## LOC103654814, Coatomer subunit beta', Zea mays

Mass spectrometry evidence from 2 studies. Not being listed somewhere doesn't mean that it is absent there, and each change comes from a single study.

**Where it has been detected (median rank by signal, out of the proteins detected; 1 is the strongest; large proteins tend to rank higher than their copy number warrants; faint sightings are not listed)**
root: #390 of 1000 (2 studies, 380 to 400)
leaf: #880 of 1500 (1 study)

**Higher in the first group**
leaves of popcorn maize seedlings of the osmotic-sensitive inbred line 1877-3; PEG osmotic stress vs control in sensitive line: 1.7× (n=3)